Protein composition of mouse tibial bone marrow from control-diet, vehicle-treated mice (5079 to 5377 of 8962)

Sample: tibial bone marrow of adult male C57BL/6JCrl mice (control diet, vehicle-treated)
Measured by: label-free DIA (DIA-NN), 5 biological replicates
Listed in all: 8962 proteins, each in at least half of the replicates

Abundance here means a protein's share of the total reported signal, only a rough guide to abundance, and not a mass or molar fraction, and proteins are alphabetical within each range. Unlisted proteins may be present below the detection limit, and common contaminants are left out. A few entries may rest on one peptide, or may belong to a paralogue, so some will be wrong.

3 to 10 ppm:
Abhd10
Acacb
Actr5
Adam8
Adcy9
Alg9
Alkbh3
Aoah
Ap4e1
App
Armc6
Armh3
Arrdc1
Atg12
Atp6v0a2
Basp1
Blnk
Bloc1s5
Bmx
C1d
C1rl
Cacfd1
Cacnb1
Ccnh
Cd300lf
Cd34
Cd5l
Cdc26
Cdc27
Cdc34
Cdca3
Cdyl
Cebpz
Cenpp
Cep135
Cep43
Cgas
Chm
Cib1
Clcc1
Clptm1l
Col14a1
Col15a1
Coq6
Cpped1
Cstf2t
Cutc
D17h6s53e
Dab2
Dda1
Ddhd2
Dicer1
Dmac1
Dmac2l
Dnajb14
Dnajc19
Dpt
Dpy19l1
Ehhadh
Ehmt1
Eif4e2
Elp4
Ercc3
Eri3
Esam
F9
Fads3
Fam210b
Fam3a
Fam98c
Fbxo7
Fcsk
Fig4
Fnbp1l
Focad
Foxp1
Fry
Galnt3
Galt
Gmeb2
Gna12
Gna15
Gpr108
Grcc10
Gtf2e1
Gtf3c1
H1f10
Haao
Hbs1l
Hdhd5
Herc6
Hid1
Ighv5-16
Igkv4-55
Igkv4-57
Igkv4-59
Inhba
Isg20l2
Itih5
Jagn1
Kansl1
Katnb1
Kcmf1
Kctd14
Kif1b
Kif20b
Kif3b
Knstrn
Kti12
Lama2
Lama4
Larp1b
Lclat1
Lemd3
Letmd1
Limk2
Lmtk2
Lrrc25
Lrrk2
Ltn1
Ltv1
Map4k5
Mat1a
Mbd1
Mbl2
Med12
Men1
Mettl2
Mettl3
Mov10
Mrpl18
Mrpl34
Mrpl53
Mrps2
Mrps7
Msi2
Msto1
Mtmr2
Mvd
Mybph
Myoz3
Nacc1
Naprt
Ncoa3
Ndufa1
Ndufaf7
Nipsnap1
Nle1
Nme4
Noc4l
Nol6
Notch3
Nsmce2
Nsmce3
Nsun4
Ocrl
Orai2
Orc3
Otud7b
Pag1
Pan3
Pars2
Patz1
Pcmtd2
Pde8a
Pdlim3
Pex16
Pex7
Phactr4
Phaf1
Phf10
Phykpl
Pi4k2a
Pi4k2b
Pigq
Pik3ca
Pip4p1
Pitpnc1
Pla2g7
Plcg1
Plod1
Pmf1
Pmvk
Pnpla6
Poglut1
Poglut3
Pole2
Polr2j
Polr3f
Pom121
Pomp
Ppm1h
Praf2
Prcc
Prkcq
Pros1
Psd4
Ptcd2
Pxdn
Pxmp4
Rad18
Rbm15b
Rbm28
Rbp1
Rbpj
Rbpms2
Rbsn
Reep6
Rexo4
Rnd3
Rnf14
Rnf214
Rnf7
Rpp40
Rrp8
Runx2
S100b
Saal1
Sars2
Scyl1
Senp3
Septin10
Serhl
Sfswap
Sfxn2
Sh3bgrl2
Sh3pxd2b
Ska1
Slc12a7
Slc27a1
Slc29a3
Slc33a1
Slc35e1
Slc6a9
Slfn9
Smg8
Smyd3
Sorbs2
Sorbs3
Sp1
Spc25
Spg7
Sra1
Stambpl1
Stau1
Stx18
Suds3
Sun1
Syngr1
Sytl4
Szrd1
Tada2b
Taf4
Tal1
Tasor
Tatdn1
Tbc1d1
Tbc1d8
Tbc1d8b
Tbcc
Tcf3
Tdp1
Tdp2
Tfeb
Thoc7
Timm29
Tjp1
Tjp2
Tlr7
Tmem209
Toe1
Tom1l2
Tor2a
Tp53bp1
Traf2
Traf5
Trappc13
Trim14
Trmu
Ttc7a
Ttf2
Tusc3
Tut4
Tyw1
Ube2a
Ube2t
Ubr2
Ufsp2
Wdfy3
Wdr4
Wdr6
Wdr7
Yars2
Zc3h4
Zfp36l2
Zfp850
Zfpl1
Znf148
Znf622